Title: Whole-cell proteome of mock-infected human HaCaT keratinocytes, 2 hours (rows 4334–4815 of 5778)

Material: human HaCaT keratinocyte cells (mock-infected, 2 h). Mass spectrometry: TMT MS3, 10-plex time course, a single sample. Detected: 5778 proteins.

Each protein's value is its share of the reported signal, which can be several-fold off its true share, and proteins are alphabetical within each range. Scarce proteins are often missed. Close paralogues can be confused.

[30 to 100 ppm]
  APOL2
  APP
  B3GLCT
  CASP7
  CFAP100
  CPD
  D2HGDH
  DMXL2
  DUSP14
  ELL2
  EP300
  FHL3
  GCFC2
  GTSE1
  HERC2
  IFT56
  ISCA2
  LSR
  MAP1LC3B
  NT5DC3
  PANK4
  PDE4DIP
  PHACTR4
  PIK3R2
  PLSCR1
  PTAR1
  RBFOX2
  RBKS
  RILPL1
  RSBN1
  SCAMP2
  SLC35B2
  SREK1
  TMEM87B
  WASHC3
  WDR45
  XPNPEP3
  ZBTB33
  ZFP91
  ZGPAT

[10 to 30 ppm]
  AAMDC
  AAR2
  ABCB8
  ABCG2
  ABL2
  ABRAXAS1
  ACADSB
  ACP6
  ADAP1
  ADD3
  ADGRG6
  AGAP3
  AIDA
  AKAP10
  AKIRIN2
  AKT1
  AKT1S1
  ALDH16A1
  ALG2
  ALKBH5
  ALPG
  AMDHD2
  AMPD2
  ANAPC16
  ANAPC2
  ANKRD13A
  ANKRD26
  ANKRD34A
  ANKS1A
  ANO10
  AP4B1
  ARHGAP27
  ARHGAP45
  ARHGEF11
  ARHGEF26
  ARL2BP
  ARMC9
  ARRDC1
  ARV1
  ASF1A
  ATF6
  ATP13A1
  ATP5F1D
  ATP5IF1
  ATP6AP1
  AXIN1
  BANP
  BAP1
  BDH1
  BLOC1S2
  BNIP2
  BRCA2
  BSDC1
  C11orf68
  C3orf38
  CAMLG
  CAPN7
  CARD11
  CASC3
  CASP2
  CASP3
  CBLB
  CBR4
  CD47
  CDC26
  CDC42EP4
  CDC7
  CDR2L
  CDT1
  CELSR2
  CENPQ
  CENPU
  CEP290
  CHCHD1
  CHCHD6
  CHD5
  CHD6
  CHD7
  CHM
  CHMP6
  CKAP2L
  CLEC16A
  CLK3
  CLUAP1
  CMC2
  CNOT8
  CNTRL
  COA1
  COBL
  COMMD2
  COMMD6
  COQ5
  CORO2A
  CROT
  CRTC1
  CRTC2
  CRYZL1
  CSNK1G3
  CTDSPL2
  CUSTOS
  CYB5B
  CYTH1
  CZIB
  DAP
  DAXX
  DCAF16
  DCP2
  DDX11
  DDX28
  DDX51
  DENND4A
  DENND4C
  DHRS11
  DMXL1
  DNAJB14
  DNAJC21
  DNAJC25
  DPH2
  DSCC1
  DSP
  DTNBP1
  DYNC2LI1
  ECD
  EDARADD
  EI24
  EIF2AK1
  EIF4E2
  ELF1
  ELF2
  ENDOD1
  ENOPH1
  EPS8L1
  ERCC1
  ERICH1
  ESCO1
  ESCO2
  EZH1
  FAIM
  FAM177A1
  FAM83D
  FAM83G
  FAS
  FBXO28
  FDX1
  FHIP1A
  FIGNL1
  FLYWCH2
  FMNL2
  FN1
  FOXJ2
  FOXJ3
  FRMD6
  GALNT4
  GGA2
  GGNBP2
  GMNN
  GNE
  GNG10
  GOLGA7
  GOSR2
  GPR107
  GRIP1
  GRN
  GSDMD
  HACD3
  HCK
  HDGFL3
  HDHD5
  HIP1
  HJURP
  HLCS
  HMG20A
  HMGA2
  HNRNPH2
  HSPBP1
  ICE1
  IFIH1
  IFT70B
  ILVBL
  INO80B
  INTS2
  INTS7
  IPO8
  ISG20L2
  ISOC2
  ITGBL1
  ITPK1
  JMJD1C
  KCTD1
  KCTD12
  KCTD15
  KDM1B
  KHDC4
  KIAA0753
  KIAA2013
  KIF18B
  KSR2
  L3MBTL3
  LAMA5
  LCLAT1
  LHPP
  LIG4
  LMAN2L
  LPCAT3
  LPIN1
  LPIN3
  LRCH3
  LRRC20
  LRRC7
  LSM4
  LTO1
  LYSMD2
  MACO1
  MAN1A2
  MAP2
  MAP2K7
  MAPK13
  MARVELD2
  MBD4
  MBNL2
  MBOAT2
  MCAT
  MCFD2
  MCM3AP
  MCUB
  MED25
  MED6
  MEF2D
  MEMO1
  MET
  METTL13
  MFF
  MGAT5
  Mgu
  MIOS
  MKRN2
  MLLT6
  MLST8
  MMAB
  MON2
  MPST
  MRPL13
  MRPL33
  MRPL4
  MRPL54
  MT-ATP8
  MTERF4
  MTG1
  MTNAP1
  MYG1
  MYH3
  NARF
  NAV1
  NAXE
  NCDN
  NCOA2
  NDEL1
  NDUFA5
  NDUFS3
  NECAP1
  NFIA
  NPC1
  NR2F2
  NRBP1
  NRDE2
  NT5C
  NUBP2
  NUDT19
  NXT2
  ORC4
  OSGEPL1
  OTUD4
  P3H1
  PAK6
  PALLD
  PAN3
  PARP12
  PAXIP1
  PCGF2
  PDK1
  PGRMC2
  PHF12
  PHF19
  PHF20L1
  PHF8
  PI4KB
  PIGA
  PIGO
  PIK3CB
  PIK3R1
  PIP4K2A
  PIP4K2C
  PM20D2
  PNPLA6
  POLR3C
  POLR3F
  POMK
  POMP
  POP4
  PPIP5K2
  PPP1R12C
  PPP1R3D
  PPP6R1
  PRAG1
  PTCD1
  PTCD2
  PTPMT1
  PTS
  QKI
  R3HCC1
  R3HDM1
  RAB21
  RAB23
  RAB2B
  RABEP2
  RABL2B
  RAF1
  RALGPS2
  RANBP9
  RAVER1
  RBMX2
  RBMXL1
  RBSN
  RBX1
  RCC1L
  RFX5
  RGS14
  RGS3
  RIC8B
  RING1
  RIOK1
  RIOK3
  RIPK2
  RLIM
  RMI2
  RNPS1
  RPAP2
  RPP25
  RPP30
  RUNX1
  RUSF1
  SAP30
  SAP30BP
  SCAMP4
  SCARB2
  SCO2
  SDCCAG8
  SDF2
  SDHAF2
  SEC22B
  SEMA3D
  SFXN4
  SGO2
  SGPP1
  SKP2
  SLC1A3
  SLC1A4
  SLC20A2
  SLC2A1
  SLC44A2
  SLC7A1
  SMARCD1
  SMURF1
  SMYD4
  SNAPC4
  SNCA
  SNX9
  SPG21
  SPRYD7
  ST7
  STK38L
  STON1
  STX16
  STX6
  STX8
  SUMF2
  SYNE1
  SZRD1
  TADA1
  TAF7
  TAF9
  TANGO6
  TAPBP
  TBC1D13
  TBC1D5
  TBPL1
  TCEAL1
  TDRP
  TEAD3
  TEFM
  TEX264
  TGM2
  TIMM22
  TM9SF4
  TMED5
  TMEM184C
  TMEM237
  TMEM263
  TMEM30A
  TMEM51
  TMUB1
  TOMM22
  TP53I3
  TP53RK
  TPP1
  TRIM24
  TRMT11
  TRMU
  TSC2
  TSC22D4
  TSR3
  TSTD2
  TTC9C
  TUT4
  TXNDC11
  UAP1L1
  UBE2E3
  UBE2S
  UEVLD
  UGGT2
  UIMC1
  UQCC2
  USF2
  USP6NL
  VAMP7
  VAMP8
  VMP1
  WAC
  WASF1
  WASHC2C
  WDR45B
  WDR76
  WDR83
  WWOX
  ZDHHC5
  ZFX
  ZFYVE19
  ZHX3
  ZNF451
  ZNF512
  ZNRD2
  ZWILCH